Probable tRNA pseudouridine synthase tag-124 (tag-124), Caenorhabditis elegans

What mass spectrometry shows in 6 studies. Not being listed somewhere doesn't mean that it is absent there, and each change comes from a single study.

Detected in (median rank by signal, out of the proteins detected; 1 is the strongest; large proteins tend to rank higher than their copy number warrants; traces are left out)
young adult — no. 2000 of 5400 (1 study)
whole body — no. 3400 of 5200 (3 studies, 3200 to 3500)

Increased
tif-1A RNAi vs control RNAi at adult day 12 [whole adult Caenorhabditis elegans worms fed E. coli HT115]: quantified only in tif-1A day 12 (n=5)

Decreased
adult day 12 vs adult day 2, both control RNAi [whole adult Caenorhabditis elegans worms fed E. coli HT115]: quantified only in control day 2 (n=5)

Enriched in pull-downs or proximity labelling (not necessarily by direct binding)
UFD-3 TurboID pull-down vs no TurboID control [streptavidin pull-downs from Caenorhabditis elegans worms]: quantified only in UFD-3 TurboID (n=3)